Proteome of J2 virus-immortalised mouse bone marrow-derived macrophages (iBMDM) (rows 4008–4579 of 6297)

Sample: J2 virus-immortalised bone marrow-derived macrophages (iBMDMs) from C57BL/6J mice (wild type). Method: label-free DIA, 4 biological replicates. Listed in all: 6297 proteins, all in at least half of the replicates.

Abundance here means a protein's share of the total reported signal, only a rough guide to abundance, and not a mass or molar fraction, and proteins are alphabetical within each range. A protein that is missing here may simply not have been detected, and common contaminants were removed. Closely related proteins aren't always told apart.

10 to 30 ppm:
Gene	Protein id
Aagab	Q8R2R3
Abhd16a	Q9Z1Q2
Actr3b	Q641P0
Adar	Q99MU3
Adrm1	Q9JKV1
Akt1	P31750
Alg2	Q9DBE8
Anapc7	Q9WVM3
Ankle2	Q6P1H6
Arfip2	Q8K221
Arid2	E9Q7E2
Arl11	Q6P3A9
Armc8	Q9DBR3
Baiap2	Q8BKX1
Ca8	P28651
Cactin	Q9CS00
Camkk2	Q8C078
Cblb	Q3TTA7
Cd14	P10810
Cdc20	Q9JJ66
Cenpc	P49452
Cep170	Q6A065
Chmp6	P0C0A3
Clec10a	P49300
Cnot11	Q9CWN7
Cnot8	Q9D8X5
Coq7	P97478
Cox7a2l	Q61387
Cpsf4	Q8BQZ5
Crtc1	Q68ED7
Daam1	Q8BPM0
Dck	P43346
Dctn3	Q9Z0Y1
Ddhd2	Q80Y98
Degs1	O09005
Dffa	O54786
Dhps	Q3TXU5
Dnajc21	E9Q8D0
Dok2	O70469
Dpcd	Q8BPA8
Dtd2	Q8BHA3
Eif4enif1	Q9EST3
Ezh1/Ezh2	P70351
Ezh2	Q61188
Fam32a	Q9CR80
Fes	P16879
Fhip2a	Q8CDM8
Fiz1	Q9WTJ4
Fuca1	Q99LJ1
Galt	Q03249
Gdap2	Q9DBL2
Gle1	Q8R322
Gpt2	Q8BGT5
Hspa1b/Hspa1a	P17879
Jade3	Q6IE82
Junb	P09450
Kctd5	Q8VC57
Klf13	Q9JJZ6
Knstrn	Q9D9Z1
Kyat3	Q71RI9
Lacc1	Q8BZT9
Lat2	Q9JHL0
Lemd3	Q9WU40
Lman2l	P59481
Lpp	Q8BFW7
Mafg	O54790
Man2a2	Q8BRK9
Mcm3ap	Q9WUU9
Med24	Q99K74
Mettl17	Q3U2U7
Mib1	Q80SY4
Mis18bp1	Q80WQ8
Mlst8	Q9DCJ1
Mrtfa	Q8K4J6
Myh10	Q61879
Naa40	Q8VE10
Nanp	Q9CPT3
Nedd1	P33215
Nfatc2	Q60591
Nkap	Q9D0F4
Nopchap1	Q9CX66
Nrbp1	Q99J45
Nt5dc1	Q8C5P5
Nubpl	Q9CWD8
Nufip1	Q9QXX8
Osbpl11	Q8CI95
Pars2	Q8CFI5
Phip	Q8VDD9
Pik3ap1	Q9EQ32
Plekhm1	Q7TSI1
Plekho1	Q9JIY0
Polr2i	P60898
Pou2f1	P25425
Ppp1r12c	Q3UMT1
Ppp1r21	Q3TDD9
Prcp	Q7TMR0
Prmt6	Q6NZB1
Ptcd2	Q8R3K3
Q9CRC3	Q9CRC3
Rabepk	Q8VCH5
Raf1	Q99N57
Rbck1	Q9WUB0
Rdh14	Q9ERI6
Ripk3	Q9QZL0
Rngtt	O55236
Rraga	Q80X95
Rras2	P62071
Scfd2	Q8BTY8
Sdf2	Q9DCT5
Sdhaf1	Q3U276
Selenof	Q9ERR7
Slc12a7	Q9WVL3
Slc27a1	Q60714
Spin1	Q61142
Srbd1	Q497V5
Stambpl1	Q76N33
Steep1	Q8VDP2
Tbcel	Q8C5W3
Tcf25	Q8R3L2
Them6	Q80ZW2
Tnpo2	Q99LG2
Trir	Q9D735
Ttc4	Q8R3H9
Tubb2a/Tubb2b	Q7TMM9
Ufsp2	Q99K23
Urb1	Q571H0
Usp25	P57080
Vps37c	Q8R105
Wac	Q924H7
Wdr73	Q9CWR1
Znf592	Q8BHZ4
Znf687	Q9D2D7
Znf830	Q8R1N0
Znhit2	Q9QY66

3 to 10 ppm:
Symbol	Protein id
Aars2	Q14CH7
Abca3	Q8R420
Abcb6	Q9DC29
Abcb8	Q9CXJ4
Abcd2	Q61285
Abhd10	Q6PE15
Acad11	Q80XL6
Acox1	Q9R0H0
Acss1	Q99NB1
Actr5	Q80US4
Actr8	Q8R2S9
Adam9	Q61072
Adat1	Q9JHI2
Adat2	Q6P6J0
Adck1	Q9D0L4
Aff4	Q9ESC8
Agpat1	O35083
Akap13	E9Q394
Akirin2	B1AXD8
Aldh7a1	Q9DBF1
Alg9	Q8VDI9
Anapc4	Q91W96
Anapc5	Q8BTZ4
Ank2	Q8C8R3
Ankrd44	B2RXR6
Ankrd46	Q8BTZ5
Anln	Q8K298
Ap5z1	Q3U829
Aplf	Q9D842
Apobec3	Q99J72
Arfgap3	Q9D8S3
Arfgef1	G3X9K3
Arhgap18	Q8K0Q5
Arid1b	E9Q4N7
Arl14ep	Q8BIX3
Arl6ip4	Q9JM93
Armt1	A6H630
Ascc2	Q91WR3
Atf3	Q60765
Atf7	Q8R0S1
Atf7ip	Q7TT18
Atg101	Q9D8Z6
Atg13	Q91YI1
Atg16l1	Q8C0J2
Atp7a	Q64430
Atpaf2	Q91YY4
Atr	Q9JKK8
Avl9	Q80U56
Bach1	P97302
Bcl2l1	Q64373
Becn1	O88597
Brd7	O88665
Brd8	Q8R3B7
Brpf1	B2RRD7
Bsdc1	Q80Y55
Calcoco1	Q8CGU1
Camk1d	Q8BW96
Camlg	P49070
Card14	Q99KF0
Carhsp1	Q9CR86
Cbx8	Q9QXV1
Cc2d1a	Q8K1A6
Ccdc117	Q6PB51
Ccnb1	P24860
Ccnl2	Q9JJA7
Ccnt1	Q9QWV9
Cdan1	Q8CC12
Cdc34	Q8CFI2
Cdca3	Q99M54
Cdk14	O35495
Cdk2ap1/Cdk2ap2	O35207
Cdkal1	Q91WE6
Cdt1	Q8R4E9
Cebpa	P53566
Cfap298	Q8BL95
Cfap418	Q3UJP5
Chd8	Q09XV5
Chek1	O35280
Chtf18	Q8BIW9
Cinp	Q9D0V8
Clk3	O35492
Cnot7	Q60809
Cnpy4	Q8BQ47
Cntrl	A2AL36
Cog8	Q9JJA2
Coq5	Q9CXI0
Coro2a	Q8C0P5
Cox15	Q8BJ03
Cpt1a	P97742
Creld1	Q91XD7
Csnk1d/Csnk1e	Q9DC28
Cstf2t	Q8C7E9
Ctbs	Q8R242
Ctdsp1	P58466
Ctnna1	P26231
Cwf19l2	Q8BG79
Cyld	Q80TQ2
Dcaf5	Q80T85
Dctd	Q8K2D6
Dda1	Q9D9Z5
Dennd6a	Q8BH65
Derpc	P0CG14
Dguok	Q9QX60
Dhrs13	Q5SS80
Dmac2	Q9D7K5
Dmxl1	Q6PNC0
Dna2	Q6ZQJ5
Dnajb14	Q149L6
Dnajc1	Q61712
Dnajc24	Q91ZF0
Dnttip1	Q99LB0
Dsn1	Q9CYC5
Dusp12	Q9D0T2
Dusp22	Q99N11
Ecd	Q9CS74
Ehd1	Q9WVK4
Eif2s3y	Q9Z0N2
Eif4e2	Q8BMB3
Elf2	Q9JHC9
Elmo2	Q8BHL5
Entpd6	Q3U0P5
Ep400	Q8CHI8
Ercc4	Q9QZD4
Erlec1	Q8VEH8
Etnk1	Q9D4V0
Exoc2	Q9D4H1
Exoc5	Q3TPX4
Exoc7	O35250
Fam111a	Q9D2L9
Fam118b	Q8C569
Fam76a	Q922G2
Fastkd2	Q922E6
Fbxo28	Q8BIG4
Fcgr4	A0A0B4J1G0
Fcsk	Q7TMC8
Fgd3	O88842
Fgfr1op2	Q9CRA9
Flvcr1	B2RXV4
Focad	A2AKG8
Foxk2	Q3UCQ1
Foxp1	P58462
Fundc2	Q9D6K8
Gab2	Q9Z1S8
Gale	Q8R059
Gcfc2	Q8BKT3
Gemin6	Q9CX53
Gid8	Q9D7M1
Gigyf1	Q99MR1
Glt8d1	Q6NSU3
Gng5	Q80SZ7
Gnpda2	Q9CRC9
Gnptab	Q69ZN6
Golga3	P55937
Golga7	Q91W53
Gorasp1	Q91X51
Gpat4	Q8K2C8
Gpn1	Q8VCE2
Grpel2	O88396
Gtpbp3	Q923K4
Haus5	Q9D786
Haus8	Q99L00
Hbs1l	Q69ZS7
Hikeshi	Q9DD02
Hmgn2	P09602
Ifi203	O35368
Ift140	E9PY46
Ino80	Q6ZPV2
Ino80b	Q99PT3
Inpp5f	Q8CDA1
Ints5	Q8CHT3
Ipo8	Q7TMY7
Itch	Q8C863
Itprid2	Q922B9
Kansl2	Q8BQR4
Katna1	Q9WV86
Kdm3a	Q6PCM1
Kdm5c	P41230
Kdsr	Q6GV12
Khdc4	Q3TCX3
Kif13a	Q9EQW7
Kif22	Q3V300
Kif3b	Q61771
Kifap3	P70188
Kin	Q8K339
Klc4	Q9DBS5
Klhl9	Q6ZPT1
Kras	P32883
Lonp2	Q9DBN5
Lrch3	Q8BVU0
Lrif1	Q8CDD9
Lsm1	Q8VC85
Lxn	P70202
Lztfl1	Q9JHQ5
Maco1	Q7TQE6
Mafk	Q61827
Man1b1	A2AJ15
Man2c1	Q91W89
Mblac1	Q8BWY4
Mcrip2	Q9CQB2
Mcur1	Q9CXD6
Meak7	Q8K0P3
Mecp2	Q9Z2D6
Med22	Q62276
Med23	Q80YQ2
Med4	Q9CQA5
Mettl14	Q3UIK4
Mfsd1	Q9DC37
Micu1	Q8VCX5
Mkrn1	Q9QXP6
Mkrn2	Q9ERV1
Mmab	Q9D273
Mnt	O08789
Mon2	Q80TL7
Mtfr1l	Q9CWE0
Mthfs	Q9D110
Mtmr3	Q8K296
Mtmr6	Q8VE11
Mtnd1	P03888
Mto1	Q923Z3
Mtr	A6H5Y3
Mtrr	Q8C1A3
Mycbp2	Q7TPH6
Myo9a/Myo9b	Q8C170
Naa16	Q9DBB4
Ncor2	Q9WU42
Nemp1	Q6ZQE4
Nepro	Q8R2U2
Nfkb2	Q9WTK5
Nfya	P23708
Ngrn	Q99KS2
Niban1	Q3UW53
Nktr	P30415
Nol12	Q8BG17
Nostrin	Q6WKZ7
Notch2	O35516
Nr3c1	P06537
Nrde2	Q80XC6
Nrm	Q8VC65
Nsd3	Q6P2L6
Nsmce3	Q9CPR8
Nudt8	Q9CR24
Orc3	Q9JK30
Orc4	O88708
Ostm1	Q8BGT0
Ovca2	Q9D7E3
P3h1	Q3V1T4
Pacs1	Q8K212
Pag1	Q3U1F9
Pank3	Q8R2W9
Pank4	Q80YV4
Parl	Q5XJY4
Parvb	Q9ES46
Pdcd2l	Q8C5N5
Pex11b	Q9Z210
Pex6	Q99LC9
Pggt1b	Q8BUY9
Phf10	Q9D8M7
Pi4kb	Q8BKC8
Pikfyve	Q9Z1T6
Pip4p1	Q3TWL2
Pithd1	Q8BWR2
Pkn2	Q8BWW9
Plcb2	A3KGF7
Plekha1	Q8BUL6
Plscr1	Q9JJ00
Pnisr	A2AJT4
Pnpla2	Q8BJ56
Polb	Q8K409
Pole	Q9WVF7
Polr3b	P59470
Polr3e	Q9CZT4
Polr3k	Q9CQZ7
Ppfia3/Ppfia2	P60469
Ppox	P51175
Ppp1r2	Q9DCL8
Pptc7	Q6NVE9
Prorp	Q8JZY4
Prrc2b	Q7TPM1
Psmg4	P0C7N9
Psrc1	Q9D0P7
Pstk	Q8BP74
Ptk2	P34152
Ptpre	P49446
Ptprj	Q64455
Pus3	Q9JI38
Pxk	Q8BX57
Q80X32	Q80X32
Qsox2	Q3TMX7
Rab22a	P35285
Rab29	Q91YQ1
Rab6b	P61294
Rbis	Q0VG62
Rbm45	Q8BHN5
Reep3	Q99KK1
Rere	Q80TZ9
Rfx1	P48377
Rlig1	Q8BHN7
Rlim	Q9WTV7
Rnf220	Q6PDX6
Rnf25	Q9QZR0
RO60	O08848
rp9	P97762
Rpe	Q8VEE0
Rpl37	Q9D823
Rpp21	Q8R040
Rps6ka5	Q8C050
Rptor	Q8K4Q0
Rrm2	P11157
Rsrc2	A2RTL5
Samd1	D3YXK1
Sbf1	Q6ZPE2
Sco2	Q8VCL2
Scrn2	Q8VCA8
Scyl3	Q9DBQ7
Senp1	P59110
Sepsecs	Q6P6M7
Serinc1	Q9QZI8
Serpinb8	O08800
Setd6	Q9CWY3
Setd7	Q8VHL1
Sft2d3	Q9CSV6
Sgf29	Q9DA08
Shcbp1	Q9Z179
Sirt7	Q8BKJ9
Slc19a1	P41438
Slc20a1	Q61609
Slc23a2	Q9EPR4
Slc25a32	Q8BMG8
Slc25a51	Q5HZI9
Slc29a3	Q99P65
Slc2a6	Q3UDF0
Slc30a1	Q60738
Slc38a1	Q8K2P7
Slc38a10	Q5I012
Smad2	Q62432
Smc5	Q8CG46
Smg1	Q8BKX6
Smg8	Q8VE18
Snapin	Q9Z266
Snrnp27	Q8K194
Snx18	Q91ZR2
Sp3	O70494
Spg11	Q3UHA3
Spty2d1	Q68FG3
Sqle	P52019
Srek1	Q8BZX4
Srp19	Q9D7A6
Stam	P70297
Stard3nl	Q9DCI3
Stard5	Q9EPQ7
Stat2	Q9WVL2
Strbp	Q91WM1
Stx6	Q9JKK1
Suds3	Q8BR65
Syap1	Q9D5V6
Syne2	Q6ZWQ0
Synrg	Q5SV85
Taf5l	Q91WQ5
Taf6	Q62311
Taf8	Q9EQH4
Tal1	P22091
Tap2	P36371
Tax1bp1	Q3UKC1
Tbc1d23	Q8K0F1
Tbck	Q8BM85
Tdrd3	Q91W18
Terf2ip	Q91VL8
Tfb1m	Q8JZM0
Tgfbr1	Q64729
Tgs1	Q923W1
Thap11	Q9JJD0
Themis2	Q91YX0
Thtpa	Q8JZL3
Timm21	Q8CCM6
Timm22	Q9CQ85
Tkfc	Q8VC30
Tlk1	Q8C0V0
Tmed1	Q3V009
Tmem115	Q9WUH1
Tmem185b	Q8R3R5
Tmem263	Q9DAM7
Tmem65	Q4VAE3
Tmtc3	Q8BRH0
Tmx4	Q8C0L0
Tnip1	Q9WUU8
Toe1	Q9D2E2
Tor1b	Q9ER41
Tor4a	Q8BH02
Traf2	P39429
Trappc6b	Q9D289
Trmt11	Q9CWH5
Trpm7	Q923J1
Trub1	Q8C0D0
Tsc2	Q61037
Tsen15	Q8R3W5
Tti2	Q8BGV4
Tubgcp4	Q9D4F8
Tubgcp6	G5E8P0
Twnk	Q8CIW5
Txlng	Q8BHN1
Txn2	P97493
Txndc9	Q9CQ79
Txnip	Q8BG60
Txnrd3	Q99MD6
Ubp1	Q811S7
Ubxn2b	Q0KL01
Unc119b	Q8C4B4
Upf2	A2AT37
Uqcc1	Q9CWU6
Uros	P51163
Usp30	Q3UN04
Usp36	B1AQJ2
Vcpkmt	Q8C436
Virma	A2AIV2
Vkorc1l1	Q6TEK5
Vps13a	Q5H8C4
Wasl	Q91YD9
Wdfy1	E9Q4P1
Wdfy2	Q8BUB4
Wdr6	Q99ME2
Wls	Q6DID7
Wrnip1	Q91XU0
Wwp2	Q9DBH0
Yrdc	Q3U5F4
Ythdc2	B2RR83
Zc2hc1a	Q8BJH1
Zcchc10	Q9CX48
Zcrb1	Q9CZ96
Zfand2b	Q91X58
Zfand6	Q9DCH6
Zfx	P17012
Znf219	Q6IQX8
Znf22	Q9ERU3
Znf24	Q91VN1
Znf280c	Q6P3Y5
Znf428	Q8C1M2
Zng1	Q8VEH6
Zswim8	Q3UHH1